# Bos taurus ATP1B1, Sodium/potassium-transporting ATPase subunit beta

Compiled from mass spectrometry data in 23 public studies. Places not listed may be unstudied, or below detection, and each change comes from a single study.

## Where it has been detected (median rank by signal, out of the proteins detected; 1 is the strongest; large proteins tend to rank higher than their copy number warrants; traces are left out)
kidney | no. 120 of 5200 (1 study)
cerebral cortex | no. 71 of 1200 (1 study)
cumulus cells | no. 100 of 2100 (1 study)
arcuate nucleus | no. 300 of 4300 (1 study)
anterior pituitary | no. 580 of 3800 (1 study)
submandibular gland | no. 590 of 3100 (1 study)
MDBK cells (Bos taurus with Caprine alphaherpesvirus 1) | no. 680 of 3100 (1 study)
MDBK cells | no. 710 of 3100 (1 study)
8-12 cell embryo | no. 520 of 1600 (1 study)
embryo | no. 550 of 1700 (1 study)
4-6 cell embryo | no. 550 of 1600 (1 study)
granulosa cells | no. 880 of 4100 (1 study)
testis | no. 930 of 4400 (1 study)
myoblasts | no. 1100 of 4800 (1 study)
oocytes | no. 460 of 700 (2 studies, 370 to 540)
endometrial epithelial cells | no. 760 of 1700 (1 study)
corpus luteum | no. 770 of 1700 (1 study)
blastocyst | no. 1000 of 2200 (2 studies, 720 to 1300)
rumen epithelium | no. 2000 of 3000 (1 study)

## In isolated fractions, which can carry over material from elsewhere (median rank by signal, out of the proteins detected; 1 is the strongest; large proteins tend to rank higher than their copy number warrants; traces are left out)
rod outer segments, membranes | no. 14 of 2900 (1 study)
heart, mitochondria | no. 180 of 3500 (1 study)
uterine fluid, extracellular vesicles | no. 230 of 1600 (2 studies, 160 to 310)
seminal plasma, extracellular vesicles | no. 280 of 1800 (1 study)

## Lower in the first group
estrous cycle day 8-12 vs day 5-7, in corpus luteum of German Fleckvieh dairy cows: 1.6x (n=8)